**Proteins captured by cyclic diarylbromonium probe 3ga versus no probe in mouse liver**

Pieces of fresh mouse liver were incubated with 30 µM of the clickable cyclic diarylbromonium probe 3ga for 1 h, or with no probe. Labelled proteins were then biotinylated by click chemistry and enriched on streptavidin. Diarylhalonium warheads are activated by reduction into aryl radicals that tag residues near oxidoreductase active sites. Swapping iodine for bromine changes the probe's redox potential.

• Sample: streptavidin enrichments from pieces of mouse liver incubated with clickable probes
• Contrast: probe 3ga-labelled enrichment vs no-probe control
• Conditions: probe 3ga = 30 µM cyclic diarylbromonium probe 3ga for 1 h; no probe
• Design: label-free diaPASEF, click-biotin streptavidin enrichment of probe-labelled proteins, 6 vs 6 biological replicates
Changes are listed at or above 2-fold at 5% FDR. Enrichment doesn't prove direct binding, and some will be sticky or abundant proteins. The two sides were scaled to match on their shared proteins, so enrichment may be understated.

Of 3533 proteins tested, 13 were enriched.

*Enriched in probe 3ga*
symbol,accession,factor,replicates_agreeing,q
Bco2,Q99NF1,3.5x,6/6,0.05
Gpd2,Q64521,3.3x,6/6,0.01
Cyp2d10,P24456,3.2x,6/6,0.004
Cyp27a1,Q9DBG1,3.1x,6/6,0.01
Maoa,Q64133,2.6x,6/6,0.04
Hmox2,O70252,2.6x,6/6,0.04
Aox1,O54754,2.6x,6/6,0.01
Cyp2d11,P24457,2.4x,6/6,0.01
Glrx5,Q80Y14,2.3x,6/6,0.05
Nqo1,Q64669,2.3x,6/6,0.02
Cyp3a25,O09158,2.2x,6/6,0.01
Aox3,G3X982,2.1x,6/6,0.04
Aldh1a7,O35945,2.1x,6/6,0.04

The enriched set is dominated by cofactor-dependent oxidoreductases: flavoproteins such as mitochondrial glycerol-3-phosphate dehydrogenase, monoamine oxidase A and the aldehyde oxidases AOX1 and AOX3, several cytochrome P450s (2D10, 2D11, 3A25, 27A1), heme oxygenase 2 and the quinone reductase NQO1. The carotenoid-cleaving dioxygenase BCO2 is also among the most enriched. Folds are measured against proteins that bind the beads without probe, so they stay modest.